**SNRPB2 – Small nuclear ribonucleoprotein polypeptide B2, Bos taurus**

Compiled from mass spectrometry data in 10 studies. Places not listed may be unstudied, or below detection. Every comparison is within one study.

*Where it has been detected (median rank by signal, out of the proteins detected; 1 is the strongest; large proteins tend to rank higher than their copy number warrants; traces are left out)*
• myoblasts | #760 of 4800 (1 study)
• endometrial epithelial cells | #470 of 1700 (1 study)
• blastocyst | #820 of 2300 (1 study)
• anterior pituitary | #1200 of 3800 (1 study)
• cumulus cells | #970 of 2100 (1 study)
• granulosa cells | #1500 of 4100 (1 study)
• MDBK cells | #1400 of 3100 (1 study)
• MDBK cells (Bos taurus with Caprine alphaherpesvirus 1) | #1400 of 3100 (1 study)
• testis | #1900 of 4400 (1 study)
• submandibular gland | #2200 of 3100 (1 study)
• kidney | #3200 of 5200 (1 study)

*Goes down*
• conventional differentiation medium vs undifferentiated myoblasts in myoblast medium, in primary bovine myoblast lines derived from skeletal muscle and expanded in culture: 1.5x (n=2)